At2g20060 (Large ribosomal subunit protein uL4m) in Arabidopsis thaliana

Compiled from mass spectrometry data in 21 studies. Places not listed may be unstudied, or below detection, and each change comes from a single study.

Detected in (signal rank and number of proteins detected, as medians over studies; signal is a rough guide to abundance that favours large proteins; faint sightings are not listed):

• cell suspension culture — no. 1900 of 4800 (1 study)
• whole plant — no. 2500 of 7700 (2 studies, 1900 to 3100)
• seedling — no. 2300 of 6000 (4 studies, 1500 to 3400)
• root — no. 2700 of 7600 (3 studies, 2600 to 3800)
• mature pollen — no. 2100 of 3700 (1 study)
• cultured cells — no. 2400 of 3500 (3 studies, 1800 to 4000)
• seed — no. 4400 of 7800 (1 study)

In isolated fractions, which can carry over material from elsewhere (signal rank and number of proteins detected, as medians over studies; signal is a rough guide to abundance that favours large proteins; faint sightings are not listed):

• seed, monosomes — no. 1100 of 6300 (1 study)
• cultured cells, clathrin-coated vesicles — no. 840 of 3400 (1 study)
• cell suspension culture, soluble fraction — no. 1700 of 6000 (1 study)

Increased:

• leaves of mature rosette of Arabidopsis thaliana; ciaf1-1 mutant vs wild type Col-0: 1.5x (n=2)
• Arabidopsis thaliana plants; carbon starvation vs control with carbon, in atg5 knockout: 1.6x (n=4)

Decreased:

• seeds of Arabidopsis thaliana accession Cvi-0 vs seeds of Arabidopsis thaliana accession Col-0; Cvi-0 vs Col-0, imbibed seeds, monosomal fraction: 8x (n=3)
• seeds of Arabidopsis thaliana accession Cvi-0 vs seeds of Arabidopsis thaliana accession Col-0; Cvi-0 vs Col-0, imbibed seeds, polysomal fraction: 2.2x (n=3)

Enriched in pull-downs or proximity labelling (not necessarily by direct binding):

• anti-HA pull-downs from mitochondria purified from Arabidopsis thaliana; mtIF3-HA pull-down vs wild-type control pull-down: 2.8x (n=2)
• immunoprecipitates from mitochondria-enriched fractions of Arabidopsis thaliana seedlings; RPL18 pull-down vs Col-0 control: quantified only in RPL18 IP (n=2)